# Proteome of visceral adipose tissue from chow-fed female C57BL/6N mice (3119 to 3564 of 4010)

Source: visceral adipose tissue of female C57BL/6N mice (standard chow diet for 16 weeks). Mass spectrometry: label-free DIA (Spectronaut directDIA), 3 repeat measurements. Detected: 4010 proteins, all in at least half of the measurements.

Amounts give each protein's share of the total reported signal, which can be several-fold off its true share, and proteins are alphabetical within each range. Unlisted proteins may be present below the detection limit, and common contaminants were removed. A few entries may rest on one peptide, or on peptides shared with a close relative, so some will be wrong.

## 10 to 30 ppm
Acsf3
Amotl1
Apool
Arrb1
Bak1
Bax
Brk1
C8a
Casp6
Cct6b
Cd81
Cdk5rap3
Cetn1
Cnot3
Ctdsp1
Ctps2
Cyb5r1
Dnajc1
Dtna
Exoc8
Fam177a1
Fuom
Gadd45gip1
Gk
Gng2
Gnpat
Gtf2f1
Ifngr1
Impdh1
Ktn1
Lpgat1
Lsm3
Ltf
Maob
Memo1
Mest
Mpp2
Mrpl39
Mrpl50
Mrps9
Mthfs
Mxra8
Nat9
Nde1
Negr1
Nop56
Nosip
Nudt12
Pdcd6
Pde6d
Pde8a
Pla2g15
Plekhf2
Plvap
Ppcs
Prpf8
Ptgr1
Rpl28
Rps15
Rsrc2
Shfl
Slc25a35
Snap47
Snx18
Stat5b
Stk3
Tab3
Tbce
Tiprl
Tnc
Txnip
Txnrd3
Ube2g1
Ube2v2
Ubxn6
Vkorc1l1
Vldlr
Vps28
Vps41
Vwf
Zc3h4

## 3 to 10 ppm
Aak1
Abhd15
Acacb
Acox3
Acp2
Acsl4
Acss3
Adgrg1
Adi1
Afap1
Agk
Agpat3
Aida
Aldh1a3
Aldh3b1
Ankfy1
Ankzf1
Anp32e
Arf6
Arhgap18
Arhgap25
Arhgap29
Arhgap6
Arhgef12
Arl1
Arl2
Arl6ip1
Aspscr1
Atpaf1
Atxn2
Bccip
Bcl10
Bdh1
Bin2
Borcs7
Brd3
C5
C5ar1
Cab39
Cad
Camk2g
Cand2
Carnmt1
Cars1
Casp3
Cbr4
Ccdc102a
Cd151
Cdc16
Cdk5
Cdkn2aip
Ceacam1
Cfap43
Chchd1
Chil3
Ckap4
Ckmt1
Clca3a1
Clic5
Clpb
Cnnm3
Cnp
Cobll1
Cox7a1
Cpsf2
Cpxm1
Csrp3
Cstf1
Ctif
Ctps1
Ctsl
Cttnbp2nl
Cul2
Cul5
Cuzd1
Cyfip1
Cyp4b1
Cyria
Dcakd
Ddx25
Dkc1
Dmgdh
Dst
Efemp2
Ehbp1l1
Eif1a
Eif4g2
Elp2
Emc1
Emc3
Emd
Enpp3
Eny2
Erbin
Evl
Exoc1
Exoc3
Exoc4
Exosc7
Fabp2
FAM120A
Fbxo38
Fbxo4
Fermt3
Fggy
Filip1l
Flii
Fmod
Fn3krp
Folr2
Fyttd1
Gab1
Gak
Ganc
Gas1
Gba1
Gbp6
Gbp7
Gcc2
Gclc
Gfm2
Ggct
Ggh
Gigyf1
Glg1
Gmfg
Gnpda1
Gpam
Grk5
Gsdme
Gstm7
Gtf2i
Gtpbp1
Gucy1b1
Hm13
Hmox1
Hpcal1
Hsdl1
Ighv3-6
Iglc2
Ilvbl
Iqgap2
Irak4
Irgm1
Irs1
Itga3
Itgb4
Jpt1
Kdm3b
Kif13a
Kif1b
Klhl40
Lacc1
Lbr
Lcn5
Lgals12
Lipt1
Lonp2
Lpcat3
Lrrc25
Lrrc40
Lrrn4cl
Lss
Ltbp3
Luc7l3
Lyn
Man2a1
Marcksl1
Mbp
Mcrip1
Mfsd8
Mia2
Mmaa
Mme
Mob1a
Mocs2
Mpc2
Mpp7
Mrps23
Mrrf
Mta1
Mtch1
Mtmr9
Mtrex
Mtx1
Mup18
Mup2
Mvk
Mybph
Myo1b
Myo6
Myzap
Ndufa11
Ndufaf3
Ndufs6
Nhp2
Npm3
Nrp1
Nt5c2
Nt5c3a
Ntrk2
Nubp2
Nudt18
Nudt7
Nup133
Nup50
Osbpl8
Oxnad1
Pak3
Parp9
Pbdc1
Pdcl3
Pde2a
Pdia5
Pdk1
Pdp1
Pea15
Pelo
Pex19
Pgm3
Phax
Phf11
Pi4ka
Pigr
Pigs
Pik3r4
Pip4k2c
Pip4p1
Pitpna
Plscr4
Pnkp
Podn
Pofut2
Poglut3
Polr2h
Ppat
Ppig
Ppme1
Ppp2r2c
Ppp2r5b
Ppp4r1
Ppp5c
Prcp
Prkag1
Prkci
Prnp
Proc
Prr33
Psmb5
Psmd12
Ptk2
Ptms
Ptprg
Ptprz1
Ptrh2
Rab22a
Rab32
Rab3a
Rabep1
Rabep2
Rabepk
Rabgef1
Rabggtb
Rac2
Rad50
Rai14
Rasip1
Rbck1
Rbp7
Rcbtb2
Rer1
Retreg3
Rhog
Rhot1
Ripk1
Rlim
Rnf31
Rp2
Rpe
Rpl18a
Rpl24
Rpl3l
Rplp2
Rps29
Rrm2b
S100a1
Sdcbp
Septin1
Serpinb5
Sestd1
Sf3a2
Sfr1
Sh3bgrl2
Sh3bp1
Shc1
Sirpa
Skic2
Slc12a4
Slc36a2
Slc44a2
Slc7a6os
Slirp
Smc3
Smcr8
Smu1
Smyd5
Snf8
Spg21
Stac3
Stam2
Stambp
Stard5
Stxbp1
Svep1
Syf2
Tab1
Taok2
Tbc1d9b
Timm9
Tm9sf3
Tmed2
Tmed4
Tmed5
Tmed9
Tmem175
Tmem65
Tmlhe
Tnnt1
Tom1
Top2b
Tpd52
Tpmt
Tprg1l
Tpsb2
Trappc2
Trappc5
Trappc6b
Trappc9
Trim3
Trip6
Trnt1
Tsc22d2
Tubb2b
U2surp
Uba7
Ubac1
Ubxn4
Umps
Usp16
Vps18
Vps35l
Vps37b
Vrk1
Wdfy1
Wdr5
Wdr81
Wdr91
Xrn2
Zbtb8os
Zc3h14
Zc3hc1
Zeb2
Zfp36l2
Zhx3
Zmpste24